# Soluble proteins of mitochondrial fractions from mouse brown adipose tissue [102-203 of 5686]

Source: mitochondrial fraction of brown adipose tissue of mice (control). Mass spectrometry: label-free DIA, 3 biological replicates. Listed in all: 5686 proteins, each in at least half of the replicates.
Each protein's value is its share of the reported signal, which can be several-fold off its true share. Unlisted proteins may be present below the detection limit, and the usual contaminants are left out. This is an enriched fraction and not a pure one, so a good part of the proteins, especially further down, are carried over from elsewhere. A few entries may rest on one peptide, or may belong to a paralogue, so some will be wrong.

102. Idh3b – Isocitrate dehydrogenase | 2100 ppm
103. Acsl6 – Long-chain-fatty-acid--CoA ligase 6 | 2100 ppm, known location: mitochondrion and peroxisome
104. Aifm1 – Apoptosis-inducing factor 1, mitochondrial | 2100 ppm, known location: mitochondrion and cytoplasm
105. Acads – Short-chain specific acyl-CoA dehydrogenase, mitochondrial | 2000 ppm, known location: mitochondrion
106. Cd36 – Platelet glycoprotein 4 | 2000 ppm, known location: cell membrane and apical cell membrane
107. Ndufb9 – NADH dehydrogenase [ubiquinone] 1 beta subcomplex subunit 9 | 2000 ppm, known location: mitochondrion
108. Immt – MICOS complex subunit Mic60 | 2000 ppm, known location: mitochondrion
109. Ndufa2 – NADH dehydrogenase [ubiquinone] 1 alpha subcomplex subunit 2 | 2000 ppm, known location: mitochondrion
110. Vdac2 – Non-selective voltage-gated ion channel VDAC2 | 1900 ppm, known location: mitochondrion and membrane
111. Cyc1 – Cytochrome c1, heme protein, mitochondrial | 1900 ppm, known location: mitochondrion
112. Samm50 – Sorting and assembly machinery component 50 homolog | 1900 ppm, known location: mitochondrion and cytoplasm
113. Ndufa7 – NADH dehydrogenase [ubiquinone] 1 alpha subcomplex subunit 7 | 1800 ppm, known location: mitochondrion
114. Ndufa12 – NADH dehydrogenase [ubiquinone] 1 alpha subcomplex subunit 12 | 1800 ppm, known location: mitochondrion
115. Hibch – 3-hydroxyisobutyryl-CoA hydrolase, mitochondrial | 1800 ppm, known location: mitochondrion
116. Vcp – Transitional endoplasmic reticulum ATPase | 1700 ppm, known location: cytoplasm and cytosol
117. Ahnak – AHNAK nucleoprotein (desmoyokin) | 1700 ppm
118. Dbi – Acyl-CoA-binding protein | 1700 ppm, known location: endoplasmic reticulum and Golgi
119. Ndufb8 – NADH dehydrogenase [ubiquinone] 1 beta subcomplex subunit 8, mitochondrial | 1700 ppm, known location: mitochondrion
120. Vdac1 – Non-selective voltage-gated ion channel VDAC1 | 1700 ppm, known location: mitochondrion and cell membrane
121. Ndufa6 – NADH dehydrogenase [ubiquinone] 1 alpha subcomplex subunit 6 | 1700 ppm, known location: mitochondrion
122. Hba – Hemoglobin subunit alpha | 1600 ppm
123. Mtco2 – Cytochrome c oxidase subunit 2 | 1600 ppm, known location: mitochondrion
124. Anxa2 – Annexin A2 | 1600 ppm, known location: secreted and extracellular space
125. Vdac3 – Non-selective voltage-gated ion channel VDAC3 | 1600 ppm, known location: mitochondrion and membrane
126. Cdan1 – Codanin-1 | 1600 ppm, known location: cytoplasm and nucleus
127. Clybl – Citramalyl-CoA lyase, mitochondrial | 1600 ppm, known location: mitochondrion
128. Apoa1 – Apolipoprotein A-I | 1600 ppm, known location: secreted
129. Cat – Catalase | 1600 ppm, known location: peroxisome
130. Ndufb3 – NADH dehydrogenase [ubiquinone] 1 beta subcomplex subunit 3 | 1600 ppm, known location: mitochondrion
131. Hibadh – 3-hydroxyisobutyrate dehydrogenase, mitochondrial | 1600 ppm, known location: mitochondrion
132. Uqcrq – Cytochrome b-c1 complex subunit 8 | 1500 ppm, known location: mitochondrion
133. Hsd17b10 – 17beta-hydroxysteroid dehydrogenase type 10/short chain L-3-hydroxyacyl-CoA dehydrogenase | 1500 ppm
134. Pkm – Pyruvate kinase PKM | 1500 ppm, known location: cytoplasm and nucleus
135. Crat – Carnitine O-acetyltransferase | 1500 ppm, known location: endoplasmic reticulum and peroxisome
136. Serpinh1 – Serpin H1 | 1500 ppm, known location: endoplasmic reticulum
137. Ech1 – Delta(3,5)-Delta(2,4)-dienoyl-CoA isomerase, mitochondrial | 1500 ppm, known location: mitochondrion and peroxisome
138. Ndufa5 – NADH dehydrogenase [ubiquinone] 1 alpha subcomplex subunit 5 | 1500 ppm, known location: mitochondrion
139. Rps18 – Small ribosomal subunit protein uS13 | 1500 ppm, known location: cytoplasm
140. Ndufa8 – NADH dehydrogenase [ubiquinone] 1 alpha subcomplex subunit 8 | 1500 ppm, known location: mitochondrion
141. Cox5a – Cytochrome c oxidase subunit 5A, mitochondrial | 1400 ppm, known location: mitochondrion
142. Aoc3 – Amine oxidase [copper-containing] 3 | 1400 ppm, known location: cell membrane
143. Lonp1 – Lon protease homolog, mitochondrial | 1400 ppm, known location: mitochondrion
144. Acaca – Acetyl-CoA carboxylase 1 | 1400 ppm, known location: cytoplasm and cytosol
145. Mccc2 – Methylcrotonoyl-CoA carboxylase beta chain, mitochondrial | 1400 ppm, known location: mitochondrion
146. Pdk4 – [Pyruvate dehydrogenase (acetyl-transferring)] kinase isozyme 4, mitochondrial | 1400 ppm, known location: mitochondrion
147. Trap1 – Heat shock protein 75 kDa, mitochondrial | 1400 ppm, known location: mitochondrion
148. Ndufb1 – NADH dehydrogenase [ubiquinone] 1 beta subcomplex subunit 1 | 1400 ppm, known location: mitochondrion
149. Dcn – Decorin | 1400 ppm, known location: secreted and extracellular space
150. Acly – ATP-citrate synthase | 1300 ppm, known location: cytoplasm and cytosol
151. Coq8a – Atypical kinase COQ8A, mitochondrial | 1300 ppm, known location: mitochondrion
152. Ak3 – GTP:AMP phosphotransferase AK3, mitochondrial | 1300 ppm, known location: mitochondrion
153. Bckdhb – 2-oxoisovalerate dehydrogenase subunit beta, mitochondrial | 1300 ppm, known location: mitochondrion
154. Ndufb4 – NADH dehydrogenase [ubiquinone] 1 beta subcomplex subunit 4 | 1300 ppm, known location: mitochondrion
155. Slc4a1 – Band 3 anion transport protein | 1300 ppm, known location: cell membrane and basolateral cell membrane
156. Ctsd – Cathepsin D | 1200 ppm, known location: lysosome and melanosome
157. Phyhip – Phytanoyl-CoA hydroxylase-interacting protein | 1200 ppm
158. Rpsa – Small ribosomal subunit protein uS2 | 1200 ppm, known location: cell membrane and cytoplasm
159. Gatd3 – Glutamine amidotransferase-like class 1 domain-containing protein 3, mitochondrial | 1200 ppm, known location: mitochondrion
160. Hk2 – Hexokinase-2 | 1200 ppm, known location: mitochondrion and cytoplasm
161. Gapdh – Glyceraldehyde-3-phosphate dehydrogenase | 1200 ppm, known location: cytoplasm and cytosol
162. Ndufa11 – Complex I-B14.7 | 1200 ppm
163. Mccc1 – Methylcrotonoyl-CoA carboxylase subunit alpha, mitochondrial | 1100 ppm, known location: mitochondrion
164. Mt-Cyb – Cytochrome b | 1100 ppm, known location: mitochondrion
165. Slc25a3 – Solute carrier family 25 member 3 | 1100 ppm, known location: mitochondrion
166. Lrrc59 – Leucine-rich repeat-containing protein 59 | 1100 ppm, known location: microsome membrane and endoplasmic reticulum
167. Dglucy – D-glutamate cyclase, mitochondrial | 1100 ppm, known location: mitochondrion
168. Lrpprc – Leucine-rich PPR motif-containing protein, mitochondrial | 1100 ppm, known location: mitochondrion and nucleus
169. Tkt – Transketolase | 1100 ppm
170. Rpl7 – Large ribosomal subunit protein uL30 | 1100 ppm, known location: cytoplasm
171. Cox6a1 – Cytochrome c oxidase subunit 6A1, mitochondrial | 1100 ppm, known location: mitochondrion
172. Dhrs7b – Dehydrogenase/reductase SDR family member 7B | 1000 ppm, known location: endoplasmic reticulum
173. Rpl4 – Large ribosomal subunit protein uL4 | 1000 ppm, known location: cytoplasm
174. Anxa7 – Annexin A7 | 1000 ppm
175. Tufm – Elongation factor Tu, mitochondrial | 1000 ppm, known location: mitochondrion
176. Mtfp1 – Mitochondrial fission process protein 1 | 1000 ppm, known location: mitochondrion
177. Abhd5 – 1-acylglycerol-3-phosphate O-acyltransferase ABHD5 | 1000 ppm, known location: cytoplasm and lipid droplet
178. Mecr – Enoyl-[acyl-carrier-protein] reductase, mitochondrial | 1000 ppm, known location: mitochondrion
179. Pdia3 – Protein disulfide-isomerase A3 | 1000 ppm, known location: endoplasmic reticulum and melanosome
180. Pdia6 – Protein disulfide-isomerase A6 | 1000 ppm, known location: endoplasmic reticulum and cell membrane
181. Fabp4 – Fatty acid-binding protein, adipocyte | 990 ppm, known location: cytoplasm and nucleus
182. Atp2a1 – Sarcoplasmic/endoplasmic reticulum calcium ATPase 1 | 990 ppm, known location: endoplasmic reticulum and sarcoplasmic reticulum membrane
183. Rpl27a – Large ribosomal subunit protein uL15 | 970 ppm, known location: cytoplasm
184. Rab7a – Ras-related protein Rab-7a | 960 ppm, known location: cytoplasmic vesicle and phagosome membrane
185. Mmut – Methylmalonyl-CoA mutase, mitochondrial | 960 ppm, known location: mitochondrion and cytoplasm
186. Hsd17b8 – (3R)-3-hydroxyacyl-CoA dehydrogenase | 950 ppm, known location: mitochondrion
187. Ndufs5 – NADH dehydrogenase [ubiquinone] iron-sulfur protein 5 | 950 ppm, known location: mitochondrion
188. Lipe – Hormone-sensitive lipase | 950 ppm, known location: cell membrane and membrane
189. Ndufs6 – NADH dehydrogenase [ubiquinone] iron-sulfur protein 6, mitochondrial | 950 ppm, known location: mitochondrion
190. Timm44 – Mitochondrial import inner membrane translocase subunit TIM44 | 950 ppm, known location: mitochondrion
191. Slc25a11 – Mitochondrial 2-oxoglutarate/malate carrier protein | 940 ppm, known location: mitochondrion
192. Glud1 – Glutamate dehydrogenase 1, mitochondrial | 930 ppm, known location: mitochondrion and endoplasmic reticulum
193. Rplp0 – Large ribosomal subunit protein uL10 | 930 ppm, known location: nucleus and cytoplasm
194. Ehd1 – EH domain-containing protein 1 | 920 ppm, known location: recycling endosome membrane and early endosome membrane
195. Sdhc – Succinate dehydrogenase cytochrome b560 subunit, mitochondrial | 920 ppm, known location: mitochondrion
196. Acad9 – Complex I assembly factor ACAD9, mitochondrial | 910 ppm, known location: mitochondrion
197. Timm50 – Mitochondrial import inner membrane translocase subunit TIM50 | 910 ppm, known location: mitochondrion
198. Vwa8 – von Willebrand factor A domain-containing protein 8 | 910 ppm, known location: mitochondrion
199. Atp5mg – ATP synthase F(0) complex subunit g, mitochondrial | 900 ppm, known location: mitochondrion
200. Ptgr3 – Prostaglandin reductase-3 | 900 ppm, known location: peroxisome
201. Mtch2 – Mitochondrial carrier homolog 2 | 880 ppm, known location: mitochondrion
202. Slc1a5 – Amino acid transporter | 870 ppm
203. Hba-a1 – Alpha globin 1 | 870 ppm